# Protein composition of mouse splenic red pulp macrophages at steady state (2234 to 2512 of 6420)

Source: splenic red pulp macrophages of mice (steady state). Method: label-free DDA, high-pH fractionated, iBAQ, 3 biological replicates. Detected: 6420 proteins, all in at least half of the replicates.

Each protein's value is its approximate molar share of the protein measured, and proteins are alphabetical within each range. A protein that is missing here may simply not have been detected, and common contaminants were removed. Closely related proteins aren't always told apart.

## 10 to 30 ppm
Iron-sulfur clusters transporter ABCB7, mitochondrial (Abcb7); Arf-GAP with coiled-coil, ANK repeat and PH domain-containing protein 2 (Acap2); Long-chain-fatty-acid--CoA ligase 4 (Acsl4); Adhesion G protein-coupled receptor E5 (Adgre5); ADP-ribosylhydrolase ARH1 (Adprh); Type-1 angiotensin II receptor-associated protein (Agtrap); Delta-aminolevulinic acid dehydratase (Alad); Cytosolic 10-formyltetrahydrofolate dehydrogenase (Aldh1l1); Alpha-aminoadipic semialdehyde dehydrogenase (Aldh7a1); AP-1 complex subunit sigma-2 (Ap1s2); Methylthioribulose-1-phosphate dehydratase (Apip); Rho GTPase activating protein 4 (Arhgap4); E3 ubiquitin-protein ligase ARIH1 (Arih1); ADP-ribosylation factor-like protein 3 (Arl3); Arsenite methyltransferase (As3mt); Argininosuccinate synthase (Ass1); Autophagy protein 5 (Atg5); Methylglutaconyl-CoA hydratase, mitochondrial (Auh); BRISC and BRCA1-A complex member 2 (Babam2); BPTF-associated chromatin complex component 1 (Bacc1); B-cell scaffold protein with ankyrin repeats (Bank1); 2-oxoisovalerate dehydrogenase subunit beta, mitochondrial (Bckdhb); BH3-interacting domain death agonist (Bid); Vesicle transport protein SEC20 (Bnip1); BolA-like protein 1 (Bola1); BRO1 domain-containing protein BROX (Brox); Protein BUD31 homolog (Bud31); Calcium-binding protein 39 (Cab39); Caspase-6 (Casp6).
Coiled-coil and C2 domain-containing protein 1B (Cc2d1b); CD177 antigen (Cd177); B-cell antigen receptor complex-associated protein beta chain (Cd79b); Carboxylesterase 1C (Ces1c); Charged multivesicular body protein 6 (Chmp6); Cold-inducible RNA-binding protein (Cirbp); Chloride channel CLIC-like protein 1 (Clcc1); C-type lectin domain family 4 member A (Clec4a); C-type lectin domain family 4, member a1 (Clec4a1); Cytochrome c oxidase assembly factor 6 homolog (Coa6); Bifunctional coenzyme A synthase (Coasy); Conserved oligomeric Golgi complex subunit 4 (Cog4); Collagen alpha-2(I) chain (Col1a2); COMM domain-containing protein 5 (Commd5); COMM domain-containing protein 8 (Commd8); COMM domain-containing protein 9 (Commd9); Catechol O-methyltransferase domain-containing protein 1 (Comtd1); Ubiquinone biosynthesis protein COQ9, mitochondrial (Coq9); Cleavage and polyadenylation specificity factor subunit 2 (Cpsf2); CREB3 regulatory factor (Crebrf); Crk-like protein (Crkl); Cold shock domain-containing protein E1 (Csde1); Transcriptional repressor CTCF (Ctcf); CTP synthase 2 (Ctps2); Cathepsin K (Ctsk); Cullin-1 (Cul1); Cytoplasmic FMR1-interacting protein 2 (Cyfip2); Diacylglycerol lipase-beta (Daglb); Protein DDI1 homolog 2 (Ddi2).
Derlin-2 (Derl2); Dihydrofolate reductase (Dhfr); Dehydrogenase/reductase SDR family member 11 (Dhrs11); DnaJ homolog subfamily B member 1 (Dnajb1); DnaJ homolog subfamily B member 6 (Dnajb6); DnaJ homolog subfamily C member 10 (Dnajc10); D-aminoacyl-tRNA deacylase 1 (Dtd1); Ethylmalonyl-CoA decarboxylase (Echdc1); Eukaryotic translation initiation factor 4B (Eif4b); Eukaryotic translation initiation factor 4E-binding protein 1 (Eif4ebp1); Eukaryotic translation initiation factor 4 gamma 1 (Eif4g1); EARP and GARP complex-interacting protein 1 (Eipr1); Echinoderm microtubule-associated protein-like 2 (Eml2); Enolase-phosphatase E1 (Enoph1); Epidermal growth factor receptor substrate 15 (Eps15); ERO1-like protein alpha (Ero1a); Electron transfer flavoprotein regulatory factor 1 (Etfrf1); Exocyst complex component 4 (Exoc4); Fatty acid synthase (Fasn); Protein farnesyltransferase/geranylgeranyltransferase type-1 subunit alpha (Fnta); Tissue alpha-L-fucosidase (Fuca1); Ras GTPase-activating protein-binding protein 2 (G3bp2); Cyclin-G-associated kinase (Gak); Guanylate-binding protein 1 (Gbp1); Glycerophosphoinositol inositolphosphodiesterase GDPD2 (Gdpd2); ADP-ribosylation factor-binding protein GGA1 (Gga1); GIT ArfGAP 2 (Git2); Golgi-associated plant pathogenesis-related protein 1 (Glipr2); Mannose-1-phosphate guanylyltransferase regulatory subunit alpha (Gmppa).
Mannose-1-phosphate guanylyltransferase catalytic subunit beta (Gmppb); GMP synthase [glutamine-hydrolyzing] (Gmps); Golgin subfamily A member 5 (Golga5); Golgi membrane protein 1 (Golm1); COP9 signalosome complex subunit 1 (Gps1); Protein C10 (Grcc10); Glycogen synthase kinase-3 beta (Gsk3b); Eukaryotic peptide chain release factor GTP-binding subunit ERF3A (Gspt1); Transcription initiation factor IIA subunit 1 (Gtf2a1); GTP-binding protein 4 (Gtpbp4); GTPase, very large interferon inducible 1 (Gvin1); GDH/6PGL endoplasmic bifunctional protein (H6pd); Very-long-chain (3R)-3-hydroxyacyl-CoA dehydratase 2 (Hacd2); Histone deacetylase 2 (Hdac2); 5'-deoxynucleotidase HDDC2 (Hddc2); Porphobilinogen deaminase (Hmbs); Heat shock protein 105 kDa (Hsph1); Insulin-like growth factor-binding protein 4 (Igfbp4); Immunoglobulin kappa variable 1-135 (Igkv1-135); Ig kappa chain V-VI region J539 (Igkv4-86); DNA-binding protein Ikaros (Ikzf1); 2-hydroxyacyl-CoA lyase 2 (Ilvbl); Inositol 1,4,5-triphosphate receptor associated 2 (Irag2); Interferon regulatory factor 5 (Irf5); Interferon regulatory factor 8 (Irf8); Inosine triphosphate pyrophosphatase (Itpa); Tyrosine-protein kinase JAK1 (Jak1); Immunoglobulin J chain (Jchain); Kinesin-like protein (Kif13b).
Importin subunit alpha-7 (Kpna6); Endoribonuclease LACTB2 (Lactb2); La-related protein 7 (Larp7); Lysocardiolipin acyltransferase 1 (Lclat1); Lipid droplet-associated hydrolase (Ldah); Lysophosphatidylcholine acyltransferase 1 (Lpcat1); Lysophospholipase-like protein 1 (Lyplal1); Microtubule-actin cross-linking factor 1, isoforms 1/2/3/4 (Macf1); Microtubule-associated protein 1S (Map1s); E3 ubiquitin-protein ligase MARCHF5 (Marchf5); MARCKS-related protein (Marcksl1); Multiple coagulation factor deficiency protein 2 homolog (Mcfd2); Mapk-regulated corepressor-interacting protein 1 (Mcrip1); Calcium uniporter protein, mitochondrial (Mcu); Mitochondrial calcium uniporter regulator 1 (Mcur1); Enoyl-[acyl-carrier-protein] reductase, mitochondrial (Mecr); Melanoma inhibitory activity protein 2 (Mia2); [F-actin]-monooxygenase MICAL1 (Mical1); Methylthioribose-1-phosphate isomerase (Mri1); Large ribosomal subunit protein mL46 (Mrpl46); Small ribosomal subunit protein uS17m (Mrps17); Small ribosomal subunit protein bS21m (Mrps21); Small ribosomal subunit protein bS1m (Mrps28); mRNA turnover protein 4 homolog (Mrto4); Mitochondrial carrier homolog 1 (Mtch1); Methionine synthase (Mtr); Protein NATD1 (Natd1); Nuclear cap-binding protein subunit 2 (Ncbp2); Nuclear receptor coactivator 5 (Ncoa5).
Cysteine desulfurase (Nfs1); Nuclear transcription factor Y subunit gamma (Nfyc); NHL repeat-containing protein 2 (Nhlrc2); NLR family member X1 (Nlrx1); Glycylpeptide N-tetradecanoyltransferase 1 (Nmt1); Nucleolar and coiled-body phosphoprotein 1 (Nolc1); H/ACA ribonucleoprotein complex subunit 3 (Nop10); Nuclear respiratory factor 1 (Nrf1); Nurim (Nrm); Cytosolic Fe-S cluster assembly factor NUBP2 (Nubp2); NudC domain-containing protein 2 (Nudcd2); Bis(5'-nucleosyl)-tetraphosphatase [asymmetrical] (Nudt2); Nuclear pore complex protein Nup107 (Nup107); Nuclear pore complex protein Nup160 (Nup160); Nuclear pore complex protein Nup54 (Nup54); Nuclear pore complex protein Nup88 (Nup88); Nuclear RNA export factor 1 (Nxf1); Optic atrophy 3 protein homolog (Opa3); ORM1-like protein 2 (Ormdl2); Protein mono-ADP-ribosyltransferase PARP9 (Parp9); Phosphoenolpyruvate carboxykinase [GTP], mitochondrial (Pck2); Phosphatidylcholine transfer protein (Pctp); Phosducin-like protein 3 (Pdcl3); PDZ and LIM domain protein 1 (Pdlim1); Phosphoribosylformylglycinamidine synthase (Pfas); Serine/threonine-protein phosphatase PGAM5, mitochondrial (Pgam5); Phosphatidylinositol 4-kinase type 2-alpha (Pi4k2a); Phosphatidylinositol transfer protein beta isoform (Pitpnb); Serine/threonine-protein kinase N1 (Pkn1).
Phospholipase A-2-activating protein (Plaa); Protein O-glucosyltransferase 1 (Poglut1); DNA-directed RNA polymerase II subunit RPB1 (Polr2a); DNA-directed RNA polymerase II subunit RPB2 (Polr2b); DNA-directed RNA polymerases I, II, and III subunit RPABC3 (Polr2h); Liprin-beta-2 (Ppfibp2); Peptidyl-prolyl cis-trans isomerase G (Ppig); Protein phosphatase 1A (Ppm1a); Protoporphyrinogen oxidase (Ppox); Serine/threonine-protein phosphatase 2A 56 kDa regulatory subunit alpha isoform (Ppp2r5a); Pre-mRNA-splicing factor 38B (Prpf38b); Ribose-phosphate pyrophosphokinase 1 (Prps1); Proteasome inhibitor PI31 subunit (Psmf1); Protein-tyrosine kinase 2-beta (Ptk2b); Receptor-type tyrosine-protein phosphatase O (Ptpro); Pumilio homolog 1 (Pum1); Transcriptional activator protein Pur-alpha (Pura); Partner of Y14 and mago (Pym1); Uncharacterized protein C11orf98 homolog (Q9D937); Glutamine--tRNA ligase (Qars1); Ras-related protein Rab-43 (Rab43); Prenylated Rab acceptor protein 1 (Rabac1); Ran-binding protein 3 (Ranbp3); Ras association domain-containing protein 2 (Rassf2); Ras association domain-containing protein 4 (Rassf4); CapZ-interacting protein (Rcsd1); Retinol dehydrogenase 10 (Rdh10); Radixin (Rdx); Transcription factor p65 (Rela).
Regulator of G-protein signaling 19 (Rgs19); Ribosomal oxygenase 2 (Riox2); mRNA cap guanine-N(7) methyltransferase (Rnmt); Rho-associated protein kinase 1 (Rock1); Replication protein A 14 kDa subunit (Rpa3); Ribosomal protein eL22-like 1 (Rpl22l1); Active regulator of SIRT1 (Rps19bp1); U3 small nucleolar RNA-interacting protein 2 (Rrp9); Reticulon-1 (Rtn1); RUN and FYVE domain-containing protein 1 (Rufy1); Protein S100-A8 (S100a8); Spliceosome associated factor 3, U4/U6 recycling protein (Sart3); SAM and SH3 domain-containing protein 3 (Sash3); Succinate dehydrogenase [ubiquinone] cytochrome b small subunit, mitochondrial (Sdhd); Protein transport protein Sec23A (Sec23a); SEC24 homolog C, COPII coat complex component (Sec24c); Translocation protein SEC63 homolog (Sec63); Protein sel-1 homolog 1 (Sel1l); Septin-10 (Septin10); Septin-6 (Septin6); SH3 domain-binding protein 1 (Sh3bp1); Sialic acid-binding Ig-like lectin 12 (Siglec12); NAD-dependent protein deacetylase sirtuin-2 (Sirt2); Superkiller complex protein 8 (Skic8); Solute carrier family 12 member 7 (Slc12a7); Monocarboxylate transporter 1 (Slc16a1); SAFB-like transcription modulator (Sltm); Structural maintenance of chromosomes flexible hinge domain-containing protein 1 (Smchd1); Sorting nexin-30 (Snx30).
Sorting nexin-4 (Snx4); Protein SON (Son); SPARC (Sparc); SPRY domain-containing protein 4 (Spryd4); Spectrin beta chain, non-erythrocytic 1 (Sptbn1); Signal recognition particle 19 kDa protein (Srp19); Signal recognition particle receptor subunit alpha (Srpra); Serine/arginine-rich splicing factor 4 (Srsf4); Stromal interaction molecule 1 (Stim1); Syntaxin-5 (Stx5); Transcription elongation factor SPT5 (Supt5h); Surfeit locus protein 4 (Surf4); Serine/threonine-protein kinase TAO3 (Taok3); Tapasin-related protein (Tapbpl); Treacle protein (Tcof1); THO complex subunit 1 (Thoc1); Thimet oligopeptidase (Thop1); Nucleolysin TIAR (Tial1); Mitochondrial import inner membrane translocase subunit Tim17-B (Timm17b); Metalloproteinase inhibitor 3 (Timp3); Toll-like receptor 3 (Tlr3); Toll-like receptor 9 (Tlr9); Transmembrane protein 214 (Tmem214); Transmembrane protein 230 (Tmem230); Mechanosensitive cation channel TMEM63A (Tmem63a); Thioredoxin-related transmembrane protein 4 (Tmx4); Torsin-1A (Tor1a); TraB domain-containing protein (Trabd); Trafficking protein particle complex subunit 1 (Trappc1).
Trafficking protein particle complex subunit 4 (Trappc4); E3 ubiquitin/ISG15 ligase TRIM25 (Trim25); Ubiquilin-2 (Ubqln2); UBX domain-containing protein 4 (Ubxn4); Ubiquitin carboxyl-terminal hydrolase 7 (Usp7); Prefoldin subunit 3 (Vbp1); Vacuolar ATPase assembly protein VMA22 (Vma22); Vacuolar protein sorting-associated protein 18 homolog (Vps18); Serine/threonine-protein kinase VRK1 (Vrk1); Serine/threonine-protein kinase VRK3 (Vrk3); Tryptophan--tRNA ligase, cytoplasmic (Wars1); WASH complex subunit 3 (Washc3); WD repeat and FYVE domain-containing protein 2 (Wdfy2); WD repeat domain phosphoinositide-interacting protein 3 (Wdr45b); Exportin-7 (Xpo7); Transcriptional repressor protein YY1 (Yy1); Zinc finger CCCH-type antiviral protein 1 (Zc3hav1); Cytoplasmic 60S subunit biogenesis factor ZNF622 (Znf622).